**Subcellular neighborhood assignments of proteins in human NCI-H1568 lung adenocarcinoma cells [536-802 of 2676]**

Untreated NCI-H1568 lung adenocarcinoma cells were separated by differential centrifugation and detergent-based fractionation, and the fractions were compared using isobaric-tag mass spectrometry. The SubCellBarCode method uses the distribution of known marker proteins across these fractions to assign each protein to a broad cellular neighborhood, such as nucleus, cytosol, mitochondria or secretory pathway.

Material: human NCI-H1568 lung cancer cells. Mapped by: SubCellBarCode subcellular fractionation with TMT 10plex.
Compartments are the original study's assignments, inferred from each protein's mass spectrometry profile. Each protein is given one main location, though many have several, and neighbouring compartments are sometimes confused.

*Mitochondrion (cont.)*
gene	protein_id	description	note
SDHB	P21912	Succinate dehydrogenase [ubiquinone] iron-sulfur subunit, mitochondrial	
SERAC1	Q96JX3	Protein SERAC1	
SFXN1	Q9H9B4	Sideroflexin-1	
SFXN2	Q96NB2	Sideroflexin-2	
SFXN3	Q9BWM7	Sideroflexin-3	
SFXN4	Q6P4A7	Sideroflexin-4	
SFXN5	Q8TD22	Sideroflexin-5	
SIRT3	Q9NTG7	NAD-dependent protein deacetylase sirtuin-3, mitochondrial	
SLC25A1	P53007	Tricarboxylate transport protein, mitochondrial	
SLC25A10	Q9UBX3	Mitochondrial dicarboxylate carrier	
SLC25A11	Q02978	Mitochondrial 2-oxoglutarate/malate carrier protein	
SLC25A12	O75746	Electrogenic aspartate/glutamate antiporter SLC25A12, mitochondrial	
SLC25A13	Q9UJS0	Electrogenic aspartate/glutamate antiporter SLC25A13, mitochondrial	
SLC25A14	O95258	Brain mitochondrial carrier protein 1	
SLC25A15	Q9Y619	Mitochondrial ornithine transporter 1	
SLC25A16	P16260	Solute carrier family 25 member 16	
SLC25A19	Q9HC21	Mitochondrial thiamine pyrophosphate carrier	
SLC25A20	O43772	Mitochondrial carnitine/acylcarnitine carrier protein	
SLC25A21	Q9BQT8	Mitochondrial 2-oxodicarboxylate carrier	
SLC25A22	Q9H936	Mitochondrial glutamate carrier 1	
SLC25A24	Q6NUK1	Mitochondrial adenyl nucleotide antiporter SLC25A24	
SLC25A25	Q6KCM7	Mitochondrial adenyl nucleotide antiporter SLC25A25	
SLC25A26	Q70HW3	Mitochondrial S-adenosylmethionine carrier protein	
SLC25A29	Q8N8R3	Mitochondrial basic amino acids transporter	
SLC25A3	Q00325	Solute carrier family 25 member 3	
SLC25A30	Q5SVS4	Kidney mitochondrial carrier protein 1	
SLC25A32	Q9H2D1	Solute carrier family 25 member 32	
SLC25A33	Q9BSK2	Solute carrier family 25 member 33	
SLC25A35	Q3KQZ1	Solute carrier family 25 member 35	
SLC25A36	Q96CQ1	Solute carrier family 25 member 36	
SLC25A37	Q9NYZ2	Mitoferrin-1	
SLC25A38	Q96DW6	Mitochondrial glycine transporter	
SLC25A39	Q9BZJ4	Mitochondrial glutathione transporter SLC25A39	
SLC25A4	P12235	ADP/ATP translocase 1	
SLC25A40	Q8TBP6	Mitochondrial glutathione transporter SLC25A40	
SLC25A43	Q8WUT9	Solute carrier family 25 member 43	
SLC25A44	Q96H78	Solute carrier family 25 member 44	
SLC25A45	Q8N413	Solute carrier family 25 member 45	
SLC25A46	Q96AG3	Mitochondrial outer membrane protein SLC25A46	
SLC25A5	P05141	ADP/ATP translocase 2	
SLC25A6	P12236	ADP/ATP translocase 3	
SLC30A9	Q6PML9	Proton-coupled zinc antiporter SLC30A9, mitochondrial	
SLC35A4	Q96G79	Probable UDP-sugar transporter protein SLC35A4	annotated in UniProt as Golgi
SMDT1	Q9H4I9	Essential MCU regulator, mitochondrial	
SMIM12	Q96EX1	Small integral membrane protein 12	annotated in UniProt as membrane
SMIM20	Q8N5G0	Small integral membrane protein 20	
SMIM26	A0A096LP01	Small integral membrane protein 26	
SMIM8	Q96KF7	Small integral membrane protein 8	annotated in UniProt as membrane
SPG7	Q9UQ90	Mitochondrial inner membrane m-AAA protease component paraplegin	
SPTBN4	Q9H254	Spectrin beta chain, non-erythrocytic 4	annotated in UniProt as cytoplasm and cytoskeleton
SQOR	Q9Y6N5	Sulfide:quinone oxidoreductase, mitochondrial	
SRCIN1	Q9C0H9	SRC kinase signaling inhibitor 1	annotated in UniProt as cytoplasm and cytoskeleton
STOML2	Q9UJZ1	Stomatin-like protein 2, mitochondrial	
SURF1	Q15526	Surfeit locus protein 1	
SYBU	Q9NX95	Syntabulin	annotated in UniProt as cytoplasm and cytoskeleton
TAMM41	Q96BW9	Phosphatidate cytidylyltransferase, mitochondrial	
TAP2	Q03519	Antigen peptide transporter 2	annotated in UniProt as endoplasmic reticulum
TAZ	A0A0S2Z4E6	Tafazzin family protein	
TDRKH	Q9Y2W6	Tudor and KH domain-containing protein	
TIMM10	P62072	Mitochondrial import inner membrane translocase subunit Tim10	
TIMM17A	Q99595	Mitochondrial import inner membrane translocase subunit Tim17-A	
TIMM17B	O60830	Mitochondrial import inner membrane translocase subunit Tim17-B	
TIMM21	Q9BVV7	Mitochondrial import inner membrane translocase subunit Tim21	
TIMM22	Q9Y584	Mitochondrial import inner membrane translocase subunit Tim22	
TIMM29	Q9BSF4	Mitochondrial import inner membrane translocase subunit Tim29	
TIMM44	O43615	Mitochondrial import inner membrane translocase subunit TIM44	
TIMM50	Q3ZCQ8	Mitochondrial import inner membrane translocase subunit TIM50	
TIMMDC1	Q9NPL8	Complex I assembly factor TIMMDC1, mitochondrial	
TMEM11	P17152	Transmembrane protein 11, mitochondrial	
TMEM126A	Q9H061	Transmembrane protein 126A	
TMEM126B	Q8IUX1	Complex I assembly factor TMEM126B, mitochondrial	
TMEM143	Q96AN5	Transmembrane protein 143	annotated in UniProt as membrane
TMEM147	Q9BVK8	BOS complex subunit TMEM147	annotated in UniProt as endoplasmic reticulum and nucleus
TMEM160	Q9NX00	Transmembrane protein 160	
TMEM177	Q53S58	Transmembrane protein 177	
TMEM186	Q96B77	Transmembrane protein 186	
TMEM223	A0PJW6	Transmembrane protein 223	
TMEM242	Q9NWH2	Transmembrane protein 242	
TMEM50A	O95807	Transmembrane protein 50A	annotated in UniProt as membrane
TMEM65	Q6PI78	Transmembrane protein 65	
TMEM70	Q9BUB7	Transmembrane protein 70, mitochondrial	
TOMM20	Q15388	Mitochondrial import receptor subunit TOM20 homolog	
TOMM22	Q9NS69	Mitochondrial import receptor subunit TOM22 homolog	
TOMM40	O96008	Mitochondrial import receptor subunit TOM40 homolog	
TOMM40L	Q969M1	Mitochondrial import receptor subunit TOM40B	
TOMM70	O94826	Mitochondrial import receptor subunit TOM70	
TRABD	Q9H4I3	TraB domain-containing protein	
TSPO	P30536	Translocator protein	
UQCC1	Q9NVA1	Ubiquinol-cytochrome c reductase complex assembly factor 1	
UQCC2	Q9BRT2	Ubiquinol-cytochrome c reductase complex assembly factor 2	
UQCC3	Q6UW78	Ubiquinol-cytochrome-c reductase complex assembly factor 3	
UQCR10	Q9UDW1	Cytochrome b-c1 complex subunit 9	
UQCRB	P14927	Cytochrome b-c1 complex subunit 7	
UQCRC1	P31930	Cytochrome b-c1 complex subunit 1, mitochondrial	
UQCRC2	P22695	Cytochrome b-c1 complex subunit 2, mitochondrial	
UQCRFS1	P47985	Cytochrome b-c1 complex subunit Rieske, mitochondrial	
UQCRH	P07919	Cytochrome b-c1 complex subunit 6, mitochondrial	
UQCRQ	O14949	Cytochrome b-c1 complex subunit 8	
USP30	Q70CQ3	Ubiquitin carboxyl-terminal hydrolase 30	
UTRN	P46939	Utrophin	annotated in UniProt as postsynaptic cell membrane and cytoplasm
VDAC1	P21796	Non-selective voltage-gated ion channel VDAC1	
VDAC2	P45880	Non-selective voltage-gated ion channel VDAC2	
VDAC3	Q9Y277	Non-selective voltage-gated ion channel VDAC3	
VRK3	Q8IV63	Serine/threonine-protein kinase VRK3	annotated in UniProt as nucleus and cytoplasm
VTN	P04004	Vitronectin	annotated in UniProt as secreted and extracellular space
YME1L1	Q96TA2	ATP-dependent zinc metalloprotease YME1L1	
ZBED5	Q49AG3	Zinc finger BED domain-containing protein 5	
ZNF670	Q9BS34	Zinc finger protein 670	annotated in UniProt as nucleus

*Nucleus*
gene_name	accession	protein	note
AATF	Q9NY61	Protein AATF	
ABAT	P80404	4-aminobutyrate aminotransferase, mitochondrial	annotated in UniProt as mitochondrion
ABHD10	Q9NUJ1	Palmitoyl-protein thioesterase ABHD10, mitochondrial	annotated in UniProt as mitochondrion
ABLIM2	Q6H8Q1	Actin-binding LIM protein 2	annotated in UniProt as cytoplasm
ABRAXAS1	Q6UWZ7	BRCA1-A complex subunit Abraxas 1	
ABT1	Q9ULW3	Activator of basal transcription 1	
ACAA1	P09110	3-ketoacyl-CoA thiolase, peroxisomal	annotated in UniProt as peroxisome
ACAA2	P42765	3-ketoacyl-CoA thiolase, mitochondrial	annotated in UniProt as mitochondrion
ACAD8	Q9UKU7	Isobutyryl-CoA dehydrogenase, mitochondrial	annotated in UniProt as mitochondrion
ACAD9	Q9H845	Complex I assembly factor ACAD9, mitochondrial	annotated in UniProt as mitochondrion
ACADM	P11310	Medium-chain specific acyl-CoA dehydrogenase, mitochondrial	annotated in UniProt as mitochondrion
ACADS	P16219	Short-chain specific acyl-CoA dehydrogenase, mitochondrial	annotated in UniProt as mitochondrion
ACADSB	P45954	Short/branched chain specific acyl-CoA dehydrogenase, mitochondrial	annotated in UniProt as mitochondrion
ACADVL	P49748	Very long-chain specific acyl-CoA dehydrogenase, mitochondrial	annotated in UniProt as mitochondrion
ACIN1	Q9UKV3	Apoptotic chromatin condensation inducer in the nucleus	
ACO2	Q99798	Aconitate hydratase, mitochondrial	annotated in UniProt as mitochondrion
ACOT1	Q86TX2	Acyl-coenzyme A thioesterase 1	annotated in UniProt as cytoplasm and cytosol
ACOT13	Q9NPJ3	Acyl-coenzyme A thioesterase 13	
ACOT2	P49753	Acyl-coenzyme A thioesterase 2, mitochondrial	annotated in UniProt as mitochondrion
ACOT4	Q8N9L9	Peroxisomal succinyl-coenzyme A thioesterase	annotated in UniProt as peroxisome
ACOT8	O14734	Acyl-coenzyme A thioesterase 8	annotated in UniProt as peroxisome
ACOT9	Q9Y305	Acyl-coenzyme A thioesterase 9, mitochondrial	annotated in UniProt as mitochondrion
ACOX1	Q15067	Peroxisomal acyl-coenzyme A oxidase 1	annotated in UniProt as peroxisome
ACP6	Q9NPH0	Lysophosphatidic acid phosphatase type 6	annotated in UniProt as mitochondrion
ACSF2	Q96CM8	Medium-chain acyl-CoA ligase ACSF2, mitochondrial	annotated in UniProt as mitochondrion
ACSF3	Q4G176	Malonate--CoA ligase ACSF3, mitochondrial	annotated in UniProt as mitochondrion
ACSS1	Q9NUB1	Acetyl-coenzyme A synthetase 2-like, mitochondrial	annotated in UniProt as mitochondrion
ACTR8	Q9H981	Actin-related protein 8	
ADARB1	P78563	Double-stranded RNA-specific editase 1	
ADAT1	Q9BUB4	tRNA-specific adenosine deaminase 1	
ADNP	Q9H2P0	Activity-dependent neuroprotector homeobox protein	
ADNP2	Q6IQ32	Activity-dependent neuroprotector homeobox protein 2	
AEBP1	Q8IUX7	Adipocyte enhancer-binding protein 1	
AFF4	Q9UHB7	AF4/FMR2 family member 4	
AGGF1	Q8N302	Angiogenic factor with G patch and FHA domains 1	annotated in UniProt as cytoplasm and secreted
AGR2	O95994	Anterior gradient protein 2 homolog	annotated in UniProt as secreted and endoplasmic reticulum
AHCTF1	Q8WYP5	Protein ELYS	
AHNAK	Q09666	Neuroblast differentiation-associated protein AHNAK	
AK2	P54819	Adenylate kinase 2, mitochondrial	annotated in UniProt as mitochondrion
AK3	Q9UIJ7	GTP:AMP phosphotransferase AK3, mitochondrial	annotated in UniProt as mitochondrion
AKAP8	O43823	A-kinase anchor protein 8	
AKAP8L	Q9ULX6	A-kinase anchor protein 8-like	
AKR1D1	P51857	Aldo-keto reductase family 1 member D1	annotated in UniProt as cytoplasm
ALAS1	P13196	5-aminolevulinate synthase, non-specific, mitochondrial	annotated in UniProt as mitochondrion
ALDH18A1	P54886	Delta-1-pyrroline-5-carboxylate synthase	annotated in UniProt as mitochondrion
ALDH1B1	P30837	Aldehyde dehydrogenase X, mitochondrial	annotated in UniProt as mitochondrion
ALDH1L1	O75891	Cytosolic 10-formyltetrahydrofolate dehydrogenase	annotated in UniProt as cytoplasm and cytosol
ALDH1L2	Q3SY69	Mitochondrial 10-formyltetrahydrofolate dehydrogenase	annotated in UniProt as mitochondrion
ALDH4A1	P30038	Delta-1-pyrroline-5-carboxylate dehydrogenase, mitochondrial	annotated in UniProt as mitochondrion
ALDH5A1	P51649	Succinate-semialdehyde dehydrogenase, mitochondrial	annotated in UniProt as mitochondrion
ALDH6A1	Q02252	Methylmalonate-semialdehyde/malonate-semialdehyde dehydrogenase [acylating], mitochondrial	annotated in UniProt as mitochondrion
ALKBH2	Q6NS38	DNA oxidative demethylase ALKBH2	
ALKBH5	Q6P6C2	RNA demethylase ALKBH5	
ALOX5	P09917	Polyunsaturated fatty acid 5-lipoxygenase	
AMACR	Q9UHK6	Alpha-methylacyl-CoA racemase	annotated in UniProt as peroxisome and mitochondrion
AMBRA1	Q9C0C7	Activating molecule in BECN1-regulated autophagy protein 1	
AMMECR1L	Q6DCA0	AMMECR1-like protein	
AMOTL1	Q8IY63	Angiomotin-like protein 1	annotated in UniProt as cell junction and tight junction
ANAPC16	Q96DE5	Anaphase-promoting complex subunit 16	
ANGEL2	Q5VTE6	Protein angel homolog 2	
ANKRD1	Q15327	Ankyrin repeat domain-containing protein 1	
ANKRD11	Q6UB99	Ankyrin repeat domain-containing protein 11	
ANKRD12	Q6UB98	Ankyrin repeat domain-containing protein 12	
ANLN	Q9NQW6	Anillin	
ANP32A	P39687	Acidic leucine-rich nuclear phosphoprotein 32 family member A	
ANP32B	Q92688	Acidic leucine-rich nuclear phosphoprotein 32 family member B	
ANP32E	Q9BTT0	Acidic leucine-rich nuclear phosphoprotein 32 family member E	
APEX1	P27695	DNA repair nuclease/redox regulator APEX1	
APTX	Q7Z2E3	Aprataxin	
AQR	O60306	RNA helicase aquarius	
ARG2	P78540	Arginase-2, mitochondrial	annotated in UniProt as mitochondrion
ARGLU1	Q9NWB6	Arginine and glutamate-rich protein 1	
ARID1A	O14497	AT-rich interactive domain-containing protein 1A	
ARID1B	Q8NFD5	AT-rich interactive domain-containing protein 1B	
ARID2	Q68CP9	AT-rich interactive domain-containing protein 2	
ARID4B	Q4LE39	AT-rich interactive domain-containing protein 4B	
ARID5B	Q14865	AT-rich interactive domain-containing protein 5B	
ARL6IP4	Q66PJ3	ADP-ribosylation factor-like protein 6-interacting protein 4	
ARNT	P27540	Aryl hydrocarbon receptor nuclear translocator	
ARSB	P15848	Arylsulfatase B	annotated in UniProt as lysosome and cell surface
ARSK	Q6UWY0	Arylsulfatase K	annotated in UniProt as secreted and lysosome
ASB7	Q9H672	Ankyrin repeat and SOCS box protein 7	
ASH2L	Q9UBL3	Set1/Ash2 histone methyltransferase complex subunit ASH2	
ASXL1	Q8IXJ9	Polycomb group protein ASXL1	
ATF1	P18846	Cyclic AMP-dependent transcription factor ATF-1	
ATF2	P15336	Cyclic AMP-dependent transcription factor ATF-2	
ATF3	P18847	Cyclic AMP-dependent transcription factor ATF-3	
ATF7IP	Q6VMQ6	Activating transcription factor 7-interacting protein 1	
ATM	Q13315	Serine-protein kinase ATM	
ATN1	P54259	Atrophin-1	
ATPAF1	Q5TC12	ATP synthase mitochondrial F1 complex assembly factor 1	annotated in UniProt as mitochondrion
ATRX	P46100	Transcriptional regulator ATRX	
ATXN1	P54253	Ataxin-1	
ATXN1L	P0C7T5	Ataxin-1-like	
ATXN2L	Q8WWM7	Ataxin-2-like protein	
ATXN7	O15265	Ataxin-7	
ATXN7L2	Q5T6C5	Ataxin-7-like protein 2	
ATXN7L3	Q14CW9	Ataxin-7-like protein 3	
AUH	Q13825	Methylglutaconyl-CoA hydratase, mitochondrial	annotated in UniProt as mitochondrion
B3GLCT	Q6Y288	Beta-1,3-glucosyltransferase	annotated in UniProt as endoplasmic reticulum
BAHD1	Q8TBE0	Bromo adjacent homology domain-containing 1 protein	
BAZ1B	Q9UIG0	Tyrosine-protein kinase BAZ1B	
BAZ2A	Q9UIF9	Bromodomain adjacent to zinc finger domain protein 2A	
BBX	Q8WY36	HMG box transcription factor BBX	
BCAS2	O75934	Pre-mRNA-splicing factor SPF27	
BCAT2	O15382	Branched-chain-amino-acid aminotransferase, mitochondrial	annotated in UniProt as mitochondrion
BCCIP	Q9P287	BRCA2 and CDKN1A-interacting protein	
BCKDHB	P21953	2-oxoisovalerate dehydrogenase subunit beta, mitochondrial	annotated in UniProt as mitochondrion
BCL9	O00512	B-cell CLL/lymphoma 9 protein	
BCL9L	Q86UU0	B-cell CLL/lymphoma 9-like protein	
BCLAF1	Q9NYF8	Bcl-2-associated transcription factor 1	
BCLAF3	A2AJT9	BCLAF1 and THRAP3 family member 3	annotated in UniProt as mitochondrion
BCOR	Q6W2J9	BCL-6 corepressor	
BEND3	Q5T5X7	BEN domain-containing protein 3	
BHLHE40	O14503	Class E basic helix-loop-helix protein 40	
BICRA	Q9NZM4	BRD4-interacting chromatin-remodeling complex-associated protein	
BIRC5	O15392	Baculoviral IAP repeat-containing protein 5	
BLM	P54132	RecQ-like DNA helicase BLM	
BMP1	P13497	Bone morphogenetic protein 1	annotated in UniProt as Golgi and secreted
BMP5	P22003	Bone morphogenetic protein 5	annotated in UniProt as secreted
BMS1	Q14692	Ribosome biogenesis protein BMS1 homolog	
BOD1L1	Q8NFC6	Biorientation of chromosomes in cell division protein 1-like 1	
BPHL	Q86WA6	Serine hydrolase BPHL	annotated in UniProt as mitochondrion
BPTF	Q12830	Nucleosome-remodeling factor subunit BPTF	
BRD1	O95696	Bromodomain-containing protein 1	
BRD3	Q15059	Bromodomain-containing protein 3	
BRD4	O60885	Bromodomain-containing protein 4	
BRD7	Q9NPI1	Bromodomain-containing protein 7	
BRD8	Q9H0E9	Bromodomain-containing protein 8	
BRDT	Q58F21	Bromodomain testis-specific protein	
BRIX1	Q8TDN6	Ribosome biogenesis protein BRX1 homolog	
BRPF3	Q9ULD4	Bromodomain and PHD finger-containing protein 3	
BTAF1	O14981	TATA-binding protein-associated factor 172	
BTG3	Q14201	Protein BTG3	
BUB3	O43684	Mitotic checkpoint protein BUB3	
BUD13	Q9BRD0	BUD13 homolog	
BUD31	P41223	Protein BUD31 homolog	
C11orf58	E9PM92	Small acidic protein	
C11orf98	E9PRG8	Uncharacterized protein C11orf98	
C12orf43	E7ENF1	Protein CUSTOS	
C12orf65	F5H4X5	Mitochondrial translation release factor in rescue	
C15orf39	Q6ZRI6	Uncharacterized protein C15orf39	
C16orf87	Q6PH81	UPF0547 protein C16orf87	
C19orf57	L8EC49	Alternative protein C19orf57	
C1D	Q13901	Nuclear nucleic acid-binding protein C1D	
C1QBP	Q07021	Complement component 1 Q subcomponent-binding protein, mitochondrial	
C1QTNF6	Q9BXI9	Complement C1q tumor necrosis factor-related protein 6	annotated in UniProt as secreted
C1RL	Q9NZP8	Complement C1r subcomponent-like protein	annotated in UniProt as secreted
C1orf52	Q8N6N3	UPF0690 protein C1orf52	
C2orf16	A4QMX9	C2orf16 protein	
C2orf49	Q9BVC5	Ashwin	
C7orf50	Q8TAS9	C7orf50 protein	
C8orf33	Q9H7E9	UPF0488 protein C8orf33	
C8orf82	Q6P1X6	UPF0598 protein C8orf82	
C9orf78	Q9NZ63	Splicing factor C9orf78	
C9orf85	Q96MD7	Uncharacterized protein C9orf85	
CAAP1	Q9H8G2	Caspase activity and apoptosis inhibitor 1	
CABP7	Q86V35	Calcium-binding protein 7	annotated in UniProt as Golgi and cytoplasm
CACTIN	Q8WUQ7	Splicing factor Cactin	